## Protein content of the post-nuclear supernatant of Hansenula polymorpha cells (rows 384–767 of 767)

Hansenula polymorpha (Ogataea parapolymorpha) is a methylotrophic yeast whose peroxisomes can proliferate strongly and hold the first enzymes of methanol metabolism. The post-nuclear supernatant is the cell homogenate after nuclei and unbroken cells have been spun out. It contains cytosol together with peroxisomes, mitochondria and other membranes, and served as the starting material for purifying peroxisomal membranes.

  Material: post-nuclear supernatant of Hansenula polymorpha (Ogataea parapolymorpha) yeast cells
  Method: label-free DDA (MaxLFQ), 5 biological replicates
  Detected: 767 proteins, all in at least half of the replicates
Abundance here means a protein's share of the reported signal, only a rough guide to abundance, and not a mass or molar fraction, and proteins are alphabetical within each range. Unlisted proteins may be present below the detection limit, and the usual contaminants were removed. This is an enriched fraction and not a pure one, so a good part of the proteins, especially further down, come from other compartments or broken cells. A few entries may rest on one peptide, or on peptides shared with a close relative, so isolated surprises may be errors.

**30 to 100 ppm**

| gene name | protein id | protein name |
| --- | --- | --- |
| HPODL_00049 | W1QK91 | Phenylalanine--tRNA ligase |
| HPODL_00058 | W1QL75 | Phosphatidyl-N-methylethanolamine N-methyltransferase |
| HPODL_00120 | W1QKF2 | Ras-related protein SEC4 |
| HPODL_00131 | W1QLW1 | Putative sorbitol dehydrogenase |
| HPODL_00149 | W1QKL5 | Mitochondrial phosphate carrier protein 3, mitochondrial |
| HPODL_00248 | W1QFH2 | Protein-synthesizing GTPase |
| HPODL_00251 | W1QGR9 | Carnitine acetyltransferase |
| HPODL_00263 | W1QIS5 | Actin-related protein 2/3 complex subunit 3 |
| HPODL_00281 | W1QGX3 | Coatomer subunit gamma |
| HPODL_00286 | W1QFN4 | Glycine cleavage system H protein |
| HPODL_00289 | W1QH08 | Twinfilin-1 |
| HPODL_00296 | W1QFP4 | Myosin-2 |
| HPODL_00325 | W1QFS3 | Phospho-2-dehydro-3-deoxyheptonate aldolase |
| HPODL_00352 | W1QJ01 | DUF4484 domain-containing protein |
| HPODL_00398 | W1QH72 | Thiol-specific peroxiredoxin, AHP1 |
| HPODL_00420 | W1QJ61 | Dolichol-phosphate mannosyltransferase subunit 1 |
| HPODL_00423 | W1QG11 | Reduced viability upon starvation protein 167 |
| HPODL_00426 | W1QHD0 | CCT-alpha |
| HPODL_00522 | W1QJG2 | Uroporphyrinogen decarboxylase |
| HPODL_00543 | W1QHQ9 | Putative 2-hydroxyacyl-CoA lyase |
| HPODL_00550 | W1QGE4 | Protoplast secreted protein 2 |
| HPODL_00566 | W1QJK7 | Glycogen [starch] synthase |
| HPODL_00622 | W1QJQ8 | Putative secreted protein |
| HPODL_00640 | W1QGN4 | Glutamate carboxypeptidase II |
| HPODL_00645 | W1QGN9 | Conserved hypothetical membrane protein |
| HPODL_00718 | W1QI56 | 26S protease subunit RPT4 |
| HPODL_00753 | W1QH35 | MICOS complex subunit MIC10 |
| HPODL_00783 | W1QH64 | Glutamate-5-semialdehyde dehydrogenase |
| HPODL_00784 | W1QH20 | Rab GDP dissociation inhibitor |
| HPODL_00794 | W1QH29 | Dolichyl-phosphate-mannose--protein mannosyltransferase |
| HPODL_00816 | W1QH97 | Ras-related protein ORAB-1 |
| HPODL_00840 | W1QHB6 | Phosphoribosylaminoimidazole-succinocarboxamide synthase |
| HPODL_00857 | W1QIQ1 | Anthranilate synthase |
| HPODL_00863 | W1QIL1 | L-arabinitol 4-dehydrogenase |
| HPODL_00870 | W1QIR4 | D-serine dehydratase |
| HPODL_00921 | W1QEQ0 | Importin subunit alpha |
| HPODL_00949 | W1QI08 | U3 snoRNP protein involved in maturation of pre-18S rRNA |
| HPODL_00962 | W1QEU7 | Uncharacterized protein |
| HPODL_01013 | W1QGC6 | Proteasome endopeptidase complex |
| HPODL_01024 | W1QG85 | Dipeptidyl peptidase 3 |
| HPODL_01104 | W1Q9F6 | ATP-dependent RNA helicase DBP5 |
| HPODL_01123 | W1Q8A8 | Mitochondrial import inner membrane translocase subunit TIM44 |
| HPODL_01124 | W1Q9I4 | LETM1 domain-containing protein YLH47, mitochondrial |
| HPODL_01143 | W1QBD4 | Acyl-coenzyme A oxidase |
| HPODL_01196 | W1Q8F9 | Leukotriene A(4) hydrolase |
| HPODL_01219 | W1Q9R7 | Amine oxidase |
| HPODL_01232 | W1Q9S6 | ATP-dependent (S)-NAD(P)H-hydrate dehydratase |
| HPODL_01238 | W1Q8J6 | Eukaryotic translation initiation factor 3 subunit E |
| HPODL_01239 | W1Q8L6 | MICOS complex subunit |
| HPODL_01250 | W1Q9T9 | 4-methyl-5-beta-hydroxyethylthiazole kinase |
| HPODL_01263 | W1Q9Y0 | Uncharacterized protein |
| HPODL_01267 | W1QBU4 | Dolichyl-phosphate-mannose--protein mannosyltransferase |
| HPODL_01287 | W1QA07 | NADH-ubiquinone oxidoreductase subunit, mitochondrial |
| HPODL_01302 | W1QA22 | Aminomethyltransferase |
| HPODL_01345 | W1Q8V7 | Nuclear transport factor 2 |
| HPODL_01371 | W1QA88 | Hydrolase NIT3 |
| HPODL_01394 | W1Q906 | Eukaryotic translation initiation factor 4E |
| HPODL_01399 | W1Q912 | Acetylornithine aminotransferase, mitochondrial |
| HPODL_01442 | W1QCA8 | Nascent polypeptide-associated complex subunit beta |
| HPODL_01617 | W1Q9K4 | Peroxisome assembly protein 12 |
| HPODL_01631 | W1QAW4 | Cystathionine gamma-synthase |
| HPODL_01654 | W1QB45 | Ribonucleoside-diphosphate reductase |
| HPODL_01679 | W1QB14 | Importin subunit beta-3 |
| HPODL_01682 | W1QCZ5 | 1,3-beta-glucanosyltransferase |
| HPODL_01699 | W1QB50 | Sedoheptulose 1,7-bisphosphatase |
| HPODL_01714 | W1Q9X0 | 4-aminobutyrate aminotransferase |
| HPODL_01728 | W1QA08 | 6,7-dimethyl-8-ribityllumazine synthase |
| HPODL_01739 | W1QD80 | GMP synthase [glutamine-hydrolyzing] |
| HPODL_01779 | W1QA33 | Amino oxidase domain-containing protein |
| HPODL_01784 | W1QA38 | MFS sugar transporter |
| HPODL_01793 | W1QBD1 | ATP16, ATP synthase subunit delta, mitochondrial |
| HPODL_01804 | W1QA76 | Pyrroline-5-carboxylate reductase |
| HPODL_01821 | W1QA74 | Acyl carrier protein |
| HPODL_01854 | W1QAC9 | F-actin-capping protein subunit alpha |
| HPODL_01874 | W1QDL2 | Glucose-6-phosphate 1-epimerase |
| HPODL_01917 | W1QBX2 | Glycolipid 2-alpha-mannosyltransferase 1 |
| HPODL_01940 | W1QAL6 | Peptide-methionine (S)-S-oxide reductase |
| HPODL_02009 | W1QJ72 | Actin-related protein 3 |
| HPODL_02016 | W1QLK2 | Protein involved in the organization of the actin cytoskeleton |
| HPODL_02049 | W1QJ49 | FPP:FPP farnesyltransferase |
| HPODL_02095 | W1QJG4 | Protein transport protein SEC24 |
| HPODL_02101 | W1QJA2 | NADH-ubiquinone oxidoreductase subunit, mitochondrial |
| HPODL_02207 | W1QJL7 | Protein phophatase 2C family protein |
| HPODL_02208 | W1QLP3 | Vacuolar protein sorting-associated protein 21 |
| HPODL_02228 | W1QLP7 | Conserved hypothetical secreted protein |
| HPODL_02288 | W1QJV3 | RRM domain-containing protein |
| HPODL_02303 | W1QLR3 | Dolichyl-phosphate-mannose--protein mannosyltransferase |
| HPODL_02309 | W1QKY2 | Alpha-glucosidase |
| HPODL_02320 | W1QK45 | Putative proteasome regulatory particle subunit Rpt3 |
| HPODL_02333 | W1QKZ6 | Histone-glutamine methyltransferase |
| HPODL_02347 | W1QLS2 | Putative metallocarboxypeptidase ECM14 |
| HPODL_02356 | W1QK13 | Succinate dehydrogenase [ubiquinone] cytochrome b small subunit |
| HPODL_02372 | W1QLS7 | Sorbose reductase SOU1 |
| HPODL_02416 | W1Q8U3 | 26S protease regulatory subunit 4 |
| HPODL_02421 | W1Q8U7 | 26S protease regulatory subunit 7 |
| HPODL_02426 | W1Q8V3 | Alpha-aminoadipate reductase |
| HPODL_02448 | W1Q798 | Adenosine kinase |
| HPODL_02475 | W1Q7F2 | CCT-theta |
| HPODL_02571 | W1Q7I3 | Mannose-1-phosphate guanyltransferase |
| HPODL_02583 | W1Q6X5 | T-complex protein 1 subunit delta |
| HPODL_02589 | W1Q9A7 | Protein transport protein SEC31 |
| HPODL_02594 | W1Q7Q4 | Mitochondrial matrix factor |
| HPODL_02607 | W1Q6Y5 | Alpha-glucosidase. Maltase, Mal1 |
| HPODL_02661 | W1Q9H5 | F-type H+-transporting ATPase subunit f |
| HPODL_02681 | W1Q7X4 | Glyoxalase II |
| HPODL_02691 | W1Q7U3 | Phosphomutase PMU1 |
| HPODL_02703 | W1Q9L8 | Coatomer subunit beta' |
| HPODL_02715 | W1Q7W4 | Dienelactone hydrolase family protein |
| HPODL_02750 | W1Q827 | Thioredoxin-like |
| HPODL_02761 | W1Q7Z9 | Omp85 domain-containing protein |
| HPODL_02762 | W1Q740 | Mitochondrial respiratory chain complexes assembly protein YTA12 |
| HPODL_02785 | W1Q750 | Hsp70 nucleotide exchange factor FES1 |
| HPODL_02794 | W1Q754 | D-fructose-6-phosphate amidotransferase |
| HPODL_02835 | W1Q868 | D-lactate dehydrogenase [cytochrome] 2, mitochondrial |
| HPODL_02841 | W1Q777 | Cysteinyl-tRNA synthetase |
| HPODL_02876 | W1Q8D7 | NADH dehydrogenase [ubiquinone] 1 alpha subcomplex subunit |
| HPODL_02958 | W1Q8G8 | Coiled-coil domain-containing protein 47 |
| HPODL_03019 | W1QAL1 | Proteasome endopeptidase complex |
| HPODL_03033 | W1Q7Q9 | Nuclear segregation protein |
| HPODL_03069 | W1Q8U6 | Glucan 1,3-beta-glucosidase |
| HPODL_03081 | W1Q7T2 | Actin-related protein 2 |
| HPODL_03098 | W1Q8X8 | GTP-binding protein YPT31/YPT8 |
| HPODL_03099 | W1Q8U2 | FACT complex subunit |
| HPODL_03136 | W1QAX0 | Peroxisomal membrane protein PEX25 |
| HPODL_03156 | W1QAZ0 | Serine palmitoyltransferase 1 |
| HPODL_03221 | W1Q9B5 | Glucose signaling factor 2 |
| HPODL_03235 | W1Q9D0 | Endoplasmic reticulum vesicle protein 25 |
| HPODL_03289 | W1QD64 | Quinone oxidoreductase |
| HPODL_03300 | W1QGF7 | Alanine aminotransferase, mitochondrial |
| HPODL_03341 | W1QEN5 | Aa_trans domain-containing protein |
| HPODL_03353 | W1QDB7 | 60S ribosomal protein L9-B |
| HPODL_03357 | W1QEM6 | Glycerol-3-phosphate dehydrogenase |
| HPODL_03360 | W1QEQ4 | Proteasome endopeptidase complex |
| HPODL_03386 | W1QEQ8 | Elongation factor 1-gamma 1 |
| HPODL_03450 | W1QDM8 | ABC transporter ATP-binding protein ARB1 |
| HPODL_03498 | W1QDT3 | Mitochondrial import inner membrane translocase subunit TIM23 |
| HPODL_03513 | W1QGZ8 | Mitochondrial GTP/GDP carrier protein 1 |
| HPODL_03542 | W1QF97 | Probable endonuclease LCL3 |
| HPODL_03553 | W1QF89 | Coronin |
| HPODL_03561 | W1QFB9 | Ornithine aminotransferase |
| HPODL_03578 | W1QH73 | Kynurenine--oxoglutarate transaminase BNA3 |
| HPODL_03592 | W1QHA0 | NAD(P)-bd_dom domain-containing protein |
| HPODL_03618 | W1QFG9 | Peroxin-3 |
| HPODL_03619 | W1QE57 | NADPH--cytochrome P450 reductase |
| HPODL_03642 | W1QFL6 | Carnitine O-acetyltransferase, mitochondrial |
| HPODL_03676 | W1QFQ1 | 40S ribosomal protein S21 |
| HPODL_03721 | W1QEH3 | T-complex protein 1 subunit zeta |
| HPODL_03732 | W1QHR5 | 3-hydroxy-3-methylglutaryl coenzyme A synthase |
| HPODL_03784 | W1QAU0 | Putative oxidoreductase |
| HPODL_03807 | W1QAW1 | Actin-related protein 2/3 complex subunit |
| HPODL_03823 | W1QE28 | Mitochondrial protein import protein MAS5 |
| HPODL_03826 | W1QCC1 | Proteasome endopeptidase complex |
| HPODL_03842 | W1QC89 | Zuotin |
| HPODL_03869 | W1QB24 | Heat shock protein 26 |
| HPODL_03893 | W1QEC6 | Serine/threonine-protein phosphatase |
| HPODL_03897 | W1QB63 | Phosphoserine transaminase |
| HPODL_03899 | W1QCK5 | Ran-specific gtpase-activating protein |
| HPODL_03909 | W1QCL5 | Aspartokinase |
| HPODL_03918 | W1QEF8 | Arginine biosynthesis bifunctional protein ArgJ, mitochondrial |
| HPODL_03935 | W1QCL4 | Protein that binds tRNA and methionyl-and glutamyl-tRNA synthetases (Mes1p and Gus1p) |
| HPODL_04130 | W1QBS8 | Ferrochelatase |
| HPODL_04198 | W1QC21 | Proteasome endopeptidase complex |
| HPODL_04238 | W1QDF8 | CCT-beta |
| HPODL_04245 | W1QFE5 | Subunit of the Ssh1 translocon complex |
| HPODL_04248 | W1QC56 | 26S protease regulatory subunit 8 |
| HPODL_04258 | W1QC90 | Bifunctional purine biosynthetic protein PUR2,5. |
| HPODL_04276 | W1QC86 | La protein |
| HPODL_04286 | W1QFI3 | Nadh-ubiquinone oxidoreductase |
| HPODL_04296 | W1QFJ2 | DUF1989 domain-containing protein |
| HPODL_04326 | W1QFL8 | Complex I-ESSS |
| HPODL_04334 | W1QCH0 | GTPase activating protein (GAP) for Gsp1p, involved in nuclear transport |
| HPODL_04353 | W1QCI6 | Aconitate hydratase, mitochondrial |
| HPODL_04367 | W1QCI1 | Protein transport protein SEC23 |
| HPODL_04374 | W1QFS4 | Formyltetrahydrofolate synthetase |
| HPODL_04411 | W1QCR2 | T-complex protein 1 subunit eta |
| HPODL_04461 | W1QG39 | Arp2/3 complex 34 kDa subunit |
| HPODL_04483 | W1QE72 | Glycerol-3-phosphate/dihydroxyacetone phosphate dual substrate-specific sn-1 acyltransferase |
| HPODL_04509 | W1QED0 | Putative transmembrane protein involved in export of ammonia |
| HPODL_04564 | W1QHF9 | Eukaryotic translation initiation factor 2 subunit alpha |
| HPODL_04567 | W1QIT0 | Endosomal P24B protein |
| HPODL_04594 | W1QHJ0 | Lon protease homolog 2, peroxisomal |
| HPODL_04598 | W1QHP1 | Ubiquitin-conjugating enzyme E2 4 |
| HPODL_04642 | W1QL25 | 26S protease regulatory subunit 6A |
| HPODL_04650 | W1QHU8 | Carboxypeptidase |
| HPODL_04655 | W1QHQ7 | Proteasome endopeptidase complex |
| HPODL_04688 | W1QL56 | Eukaryotic peptide chain release factor subunit 1 |
| HPODL_04750 | W1QL95 | V-type proton ATPase subunit |
| HPODL_04752 | W1QJD7 | Uncharacterized protein |
| HPODL_04799 | W1QIA2 | Zinc finger protein zpr1 |
| HPODL_04802 | W1QJL5 | Importin subunit beta-4 |
| HPODL_04846 | W1QLE8 | Mitochondrial inner membrane i-AAA protease supercomplex subunit YME1 |
| HPODL_04859 | W1QII2 | Adenylyl-sulfate kinase |
| HPODL_04872 | W1QJV6 | Exportin-1 |
| HPODL_04874 | W1QIJ7 | Oxysterol-binding protein |
| HPODL_04887 | W1QJW6 | Mitogen-activated protein kinase |
| HPODL_04889 | W1QIL0 | 26S proteasome regulatory subunit RPN1 |
| HPODL_04890 | W1QIE8 | ATP-dependent RNA helicase DHH1 |
| HPODL_04945 | W1QIJ9 | ATP-dependent RNA helicase DED1 |
| HPODL_05030 | W1QIT6 | 26S proteasome regulatory subunit RPN2 |
| HPODL_05034 | W1QJ07 | Dihydroorotate dehydrogenase (quinone), mitochondrial |
| HPODL_05035 | W1QIU0 | Transmembrane protein |
| HPODL_05084 | W1QKB6 | Putative membrane protein |
| HPODL_05157 | W1QHM5 | Protein YOP1 |
| HPODL_05214 | W1QE30 | 40S ribosomal protein S28 |
| HPODL_05216 | W1QEA9 | 10 kDa heat shock protein, mitochondrial |
| HPODL_05240 | W1QCP8 | Thioredoxin domain-containing protein |
| HPODL_05295 | W1Q935 | Inhibitor I9 domain-containing protein |
| HPODL_05298 | W1QAQ0 | F-actin-capping protein subunit beta |
| HPODL_05316 | W1QAB0 | NMT1 domain-containing protein |
| HPODL_05329 | W1Q6S0 | ATP synthase subunit e, mitochondrial, TIM11 |
| HPODL_05339 | W1Q7Y2 | Protein phosphatase PP2A regulatory subunit A |
| HPODL_05352 | W1Q794 | Very-long-chain 3-oxoacyl-CoA reductase |
| MET3 | W1QDS0 | Sulfate adenylyltransferase |
| MEU1 | W1Q830 | S-methyl-5'-thioadenosine phosphorylase |
| NIP1 | W1QEK4 | Eukaryotic translation initiation factor 3 subunit C |
| PRT1 | W1QA65 | Eukaryotic translation initiation factor 3 subunit B |
| TIF32 | W1Q7N0 | Eukaryotic translation initiation factor 3 subunit A |
| TIF34 | W1QKB9 | Eukaryotic translation initiation factor 3 subunit I |
| URA6 | W1QEP2 | Uridylate kinase |

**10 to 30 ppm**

| gene name | accession | name |
| --- | --- | --- |
| AIM41 | W1QLW5 | Altered inheritance of mitochondria protein 41 |
| HPODL_00133 | W1QLD9 | NADP-dependent mannitol dehydrogenase |
| HPODL_00185 | W1QGP3 | Mitochondrial-processing peptidase subunit beta |
| HPODL_00315 | W1QFR2 | Multifunctional enzyme of the peroxisomal fatty acid beta-oxidation pathway |
| HPODL_00323 | W1QH36 | Guanine nucleotide exchange factor SRM1 |
| HPODL_00487 | W1QG79 | Amino-acid acetyltransferase, mitochondrial |
| HPODL_00523 | W1QHP0 | Peptide hydrolase |
| HPODL_00525 | W1QGB9 | Protein MSS51, mitochondrial |
| HPODL_00643 | W1QHX4 | 54S ribosomal protein L15, mitochondrial |
| HPODL_00723 | W1QI61 | Coatomer subunit delta |
| HPODL_00776 | W1QIH3 | ATP-dependent 6-phosphofructokinase |
| HPODL_00871 | W1QIM1 | AB hydrolase superfamily protein |
| HPODL_00928 | W1QG36 | Sidoreflexin |
| HPODL_00931 | W1QEQ9 | Glutathione synthetase |
| HPODL_00960 | W1QG71 | YCII domain-containing protein |
| HPODL_01014 | W1QG73 | Aspartyl aminopeptidase 4 |
| HPODL_01016 | W1QF01 | PfkB domain-containing protein |
| HPODL_01076 | W1QF63 | Mitochondrial ribosomal protein L11 |
| HPODL_01109 | W1Q9D1 | Cation-transporting ATPase |
| HPODL_01113 | W1Q9G8 | Mitochondrial peculiar membrane protein 1 |
| HPODL_01141 | W1Q8B0 | Mitochondrial 37S ribosomal protein MRPS35 |
| HPODL_01183 | W1QBI2 | Transcriptional repressor TUP1 |
| HPODL_01223 | W1Q8I4 | Peroxisomal ATPase PEX6 |
| HPODL_01266 | W1Q8N9 | Mitochondrial genome maintenance protein MGM101 |
| HPODL_01272 | W1QBU9 | Casein kinase i isoform gamma-1 |
| HPODL_01282 | W1QA02 | E3 ubiquitin-protein ligase |
| HPODL_01286 | W1QBW1 | Cystathionine beta-lyase |
| HPODL_01296 | W1QBX0 | Glycine cleavage system P protein |
| HPODL_01327 | W1QA48 | Isocitrate dehydrogenase |
| HPODL_01352 | W1QA69 | DNA/pantothenate metabolism flavoprotein C-terminal domain-containing protein |
| HPODL_01358 | W1QA30 | Nudix hydrolase domain-containing protein |
| HPODL_01367 | W1QA40 | Protein SCO1, mitochondrial |
| HPODL_01462 | W1QCC7 | ATP-dependent RNA helicase |
| HPODL_01468 | W1QAE6 | Nucleolar protein 58 |
| HPODL_01480 | W1Q996 | Outer mitochondrial carnitine acetyltransferase, minor ethanol-inducible enzyme |
| HPODL_01500 | W1Q9B4 | Actin-interacting protein |
| HPODL_01540 | W1Q9F4 | Eukaryotic translation initiation factor 3 subunit D |
| HPODL_01541 | W1QCJ9 | Proteasome endopeptidase complex |
| HPODL_01548 | W1QAM8 | Coproporphyrinogen oxidase |
| HPODL_01650 | W1QB41 | RuvB-like helicase |
| HPODL_01657 | W1Q9R5 | Importin subunit beta-1 |
| HPODL_01702 | W1QD43 | 26S proteasome regulatory subunit rpn6 |
| HPODL_01711 | W1QD53 | 26S proteasome regulatory subunit RPN8 |
| HPODL_01738 | W1QA18 | Low-specificity L-threonine aldolase |
| HPODL_01795 | W1QA68 | 4HBT domain-containing protein |
| HPODL_01824 | W1QBM1 | Ubiquitin carboxyl-terminal hydrolase 16 |
| HPODL_01838 | W1QBI0 | Malate synthase, Mls1 |
| HPODL_01873 | W1QAE8 | Protein wos2 |
| HPODL_01901 | W1QAH9 | Uncharacterized protein |
| HPODL_01939 | W1QAJ3 | AMMECR1 domain-containing protein |
| HPODL_02018 | W1QKE3 | Mitochondrial external NADH dehydrogenase, a type II NAD(P)H:quinone oxidoreductase |
| HPODL_02021 | W1QLK3 | Uncharacterized protein |
| HPODL_02074 | W1QLL4 | Coatomer subunit beta |
| HPODL_02077 | W1QJE4 | Homoaconitase, mitochondrial |
| HPODL_02090 | W1QKK7 | 3,4-dihydroxy-2-butanone 4-phosphate synthase |
| HPODL_02125 | W1QJJ5 | Cell division control protein 10 |
| HPODL_02171 | W1QKP1 | Protein transport protein SEC13 |
| HPODL_02175 | W1QLN6 | D-lactate dehydrogenase [cytochrome], mitochondrial |
| HPODL_02244 | W1QKU4 | 4-hydroxy-4-methyl-2-oxoglutarate aldolase |
| HPODL_02459 | W1Q6S5 | Hsp90 co-chaperone AHA1 |
| HPODL_02470 | W1Q7E8 | Protein involved in the regulation of cell wall synthesis |
| HPODL_02479 | W1Q902 | Phosphatidyl synthase |
| HPODL_02517 | W1Q938 | NADPH dehydrogenase |
| HPODL_02553 | W1Q7G7 | ABC transporter ATP-binding protein/permease PDR18 |
| HPODL_02606 | W1Q6X4 | General alpha-glucoside permease |
| HPODL_02747 | W1Q734 | Uracil phosphoribosyltransferase |
| HPODL_02758 | W1Q745 | NADH-ubiquinone oxidoreductase subunit, mitochondrial |
| HPODL_02791 | W1Q762 | NADPH-dependent alpha-keto amide reductase |
| HPODL_02851 | W1Q783 | Complex 1 LYR protein domain-containing protein |
| HPODL_02892 | W1QA90 | Mitochondrial carnitine carrier |
| HPODL_03014 | W1Q7P4 | Phosphoribosylformylglycinamidine synthase |
| HPODL_03047 | W1Q7Q3 | 6-phosphogluconolactonase-like protein |
| HPODL_03107 | W1QAU3 | Cell division control protein 3 |
| HPODL_03160 | W1Q812 | Putative oxidoreductase |
| HPODL_03245 | W1QD07 | Mitochondrial presequence protease |
| HPODL_03304 | W1QD79 | 26S proteasome regulatory subunit RPN5 |
| HPODL_03310 | W1QGG8 | Coatomer subunit alpha |
| HPODL_03320 | W1QGH8 | Protein transport protein SEC61 subunit alpha |
| HPODL_03339 | W1QDB3 | Transcription factor tau 55 kDa subunit |
| HPODL_03350 | W1QGK5 | Transporter (ABC superfamily) |
| HPODL_03351 | W1QEP4 | Serine palmitoyltransferase 2 |
| HPODL_03379 | W1QGN2 | Bud-specific protein with a potential role in membrane trafficking |
| HPODL_03391 | W1QER3 | PepX_C domain-containing protein |
| HPODL_03406 | W1QGQ9 | 5'-3' exoribonuclease 1 |
| HPODL_03415 | W1QDJ5 | Delta-aminolevulinic acid dehydratase |
| HPODL_03486 | W1QDR7 | Putative aldehyde dehydrogenase-like protein |
| HPODL_03543 | W1QF80 | Eukaryotic translation initiation factor 3 |
| HPODL_03605 | W1QE67 | T-complex protein 1 subunit epsilon |
| HPODL_03607 | W1QFH7 | Mitochondrial escape protein 2 |
| HPODL_03628 | W1QFH9 | Peptide-N4-(N-acetyl-beta-glucosaminyl)asparagine amidase A |
| HPODL_03694 | W1QHM8 | Protoplast secreted protein 2 |
| HPODL_03718 | W1QFV4 | Autophagy-related protein 8 (likely) |
| HPODL_03870 | W1QB34 | Ras-related protein Rab7 |
| HPODL_03945 | W1QCM0 | Eukaryotic translation initiation factor 5B |
| HPODL_03980 | W1QBH2 | Mitochondrial 37S ribosomal protein MRPS9 |
| HPODL_04014 | W1QBG6 | Transmembrane actin-binding protein involved in membrane cytoskeleton assembly and cell polarization |
| HPODL_04016 | W1QCX3 | Mitochondrial dicarboxylate transporter |
| HPODL_04052 | W1QCW1 | Transporter, ABC superfamily (Breast cancer resistance protein) |
| HPODL_04067 | W1QCX7 | H/ACA ribonucleoprotein complex subunit CBF5 |
| HPODL_04143 | W1QD95 | Essential subunit of Sec63 complex (Sec63p, Sec62p, Sec66p and Sec72p) |
| HPODL_04174 | W1QD84 | Anti-silencing function protein 1 |
| HPODL_04179 | W1QC04 | Metal resistance protein YCF1 |
| HPODL_04227 | W1QC53 | Mitochondrial acidic protein MAM33 |
| HPODL_04278 | W1QFH5 | Conserved hypothetical membrane protein |
| HPODL_04342 | W1QDS6 | Proteasome endopeptidase complex |
| HPODL_04377 | W1QCI9 | Chorismate synthase |
| HPODL_04421 | W1QFZ5 | Casein kinase II subunit alpha |
| HPODL_04442 | W1QE63 | GrpE protein homolog |
| HPODL_04470 | W1QCX1 | Actin-related protein 2/3 complex subunit 4 |
| HPODL_04476 | W1QG53 | Mitochondrial-processing peptidase subunit alpha |
| HPODL_04505 | W1QEC7 | Dolichyl-diphosphooligosaccharide--protein glycosyltransferase subunit 1 |
| HPODL_04565 | W1QKX5 | Ubiquitin carboxyl-terminal hydrolase |
| HPODL_04593 | W1QHN4 | Vacuolar protein 8 |
| HPODL_04604 | W1QHK0 | Guanylate kinase |
| HPODL_04620 | W1QJ23 | Phosphatidylinositol transfer protein SFH5 |
| HPODL_04631 | W1QHS7 | Cell division control protein 12 |
| HPODL_04676 | W1QJ56 | Translation initiation factor eIF-3 subunit 3 |
| HPODL_04865 | W1QIC7 | 5-aminolevulinate synthase |
| HPODL_04891 | W1QLF9 | SNARE protein YKT6, synaptobrevin/VAMP syperfamily |
| HPODL_04976 | W1QIU7 | (2E,6E)-farnesyl diphosphate synthase |
| HPODL_05179 | W1QG17 | Profilin |
| HPODL_05282 | W1Q9P4 | Diphosphomevalonate decarboxylase |
| HPODL_05289 | W1Q9Y9 | 3'(2'),5'-bisphosphate nucleotidase |
| HPODL_05340 | W1Q719 | Carrier protein YMC1, mitochondrial |
| HPODL_05354 | W1Q7D1 | MICOS complex subunit |
| PMI40 | Q8J093 | Mannose-6-phosphate isomerase |
| TIF6 | W1QKF1 | Eukaryotic translation initiation factor 6 |

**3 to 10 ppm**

| gene | protein id | protein |
| --- | --- | --- |
| BNA4 | W1Q795 | Kynurenine 3-monooxygenase |
| HPODL_00196 | W1QGK7 | Flavin adenine dinucleotide (FAD) synthetase |
| HPODL_00265 | W1QGW3 | V-type proton ATPase subunit a |
| HPODL_00303 | W1QIW4 | Rab proteins geranylgeranyltransferase component A |
| HPODL_00441 | W1QHE3 | ADP-ribosylation factor-like protein 1 |
| HPODL_00599 | W1QHX5 | Endoplasmic reticulum transmembrane protein |
| HPODL_00687 | W1QJW3 | Uncharacterized protein |
| HPODL_01047 | W1QF36 | 3-keto-steroid reductase |
| HPODL_01054 | W1QGC2 | ABC1 family protein |
| HPODL_01194 | W1Q9M8 | Putative secreted protein |
| HPODL_01376 | W1QA93 | GTP-binding protein RHO3 |
| HPODL_01775 | W1QA53 | Iron-sulfur clusters transporter ATM1, mitochondrial |
| HPODL_01829 | W1QBM6 | Mitochondrial NADH kinase, phosphorylates NADH |
| HPODL_02300 | W1QKX7 | MHD domain-containing protein |
| HPODL_02339 | W1QL26 | Mitochondrial 37S ribosomal protein |
| HPODL_02483 | W1Q907 | 54S ribosomal protein L35, mitochondrial |
| HPODL_02710 | W1Q7V9 | Protein kinase gsk3 |
| HPODL_02831 | W1Q772 | M7GpppX diphosphatase |
| HPODL_03444 | W1QDL5 | Glycerol kinase |
| HPODL_03845 | W1QC94 | Phosphoribosylaminoimidazole carboxylase |
| HPODL_03898 | W1QED3 | Trehalase |
| HPODL_03901 | W1QB53 | Hexaprenyl pyrophosphate synthase, mitochondrial |
| HPODL_03921 | W1QB74 | Tricarboxylate transport protein, Ctp1 |
| HPODL_04247 | W1QDG8 | Eukaryotic initiation factor 4F subunit p150 |
| HPODL_04373 | W1QCK3 | 54S ribosomal protein RML2, mitochondrial |
| HPODL_04460 | W1QCW2 | DNA topoisomerase 2-associated protein PAT1 |
| HPODL_04508 | W1QG87 | Putative esterase |
| HPODL_04728 | W1QJB2 | 54S ribosomal protein L16, mitochondrial |
| HPODL_04767 | W1QI73 | Homocitrate synthase |
| HPODL_04773 | W1QI31 | Rho GDP dissociation inhibitor involved in the localization and regulation of Cdc42p |
| HPODL_04897 | W1QJX5 | Sterol-4-alpha-carboxylate 3-dehydrogenase, decarboxylating |
| HPODL_04927 | W1QK05 | Protoporphyrinogen oxidase |
| HPODL_04999 | W1QIX8 | FACT complex subunit POB3 |
| HPODL_05043 | W1QKA3 | Acylpyruvase FAHD1, mitochondrial |
| HPODL_05238 | W1QEB9 | DNA-directed RNA polymerase subunit beta |
| HPODL_05359 | W1Q8L1 | Uncharacterized protein |

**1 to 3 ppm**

| gene | accession | protein name |
| --- | --- | --- |
| HPODL_01478 | W1QAF5 | Nuclear import receptor |
| HPODL_03376 | W1QEP8 | Terpene cyclase/mutase family member |